CAR 22:4

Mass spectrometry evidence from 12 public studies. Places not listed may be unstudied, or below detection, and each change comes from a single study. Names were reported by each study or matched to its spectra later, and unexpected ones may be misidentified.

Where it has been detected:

• left ventricle (Homo sapiens) | 2 studies
• basal ganglia (Mus musculus) | 2 studies
• cerebellum (Mus musculus) | 2 studies
• cerebral cortex (Mus musculus) | 2 studies
• hippocampus (Mus musculus) | 2 studies
• hypothalamus (Mus musculus) | 2 studies
• medulla (Mus musculus) | 2 studies
• midbrain (Mus musculus) | 2 studies
• olfactory bulb (Mus musculus) | 2 studies
• pons (Mus musculus) | 2 studies
• thalamus (Mus musculus) | 2 studies
• subcutaneous adipose tissue (Homo sapiens) | 1 study
• visceral adipose tissue (Homo sapiens) | 1 study
• blood (Homo sapiens) | 1 study
• eye (Mus musculus) | 1 study
• epididymal adipose tissue (Mus musculus) | 1 study
• liver (Mus musculus) | 1 study
• skeletal muscle (Mus musculus) | 1 study
• lung (Mus musculus) | 1 study
• hippocampus (Rattus norvegicus) | 1 study
• blood plasma (Rattus norvegicus) | 1 study
• heart (Rattus norvegicus) | 1 study
• kidney (Rattus norvegicus) | 1 study
• lung (Rattus norvegicus) | 1 study

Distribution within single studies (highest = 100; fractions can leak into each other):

• Mus musculus: thalamus 100, medulla 79, midbrain 73, basal ganglia 69, down to hippocampus 11

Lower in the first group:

• eye of 8-10 week old male C57BL/6J mice | Fads2 knockout vs wild type | 2.4× (n=3)
• liver of male C57BL/6J mice | aged (112 weeks) vs young (8 weeks) | 2.4× (n=5)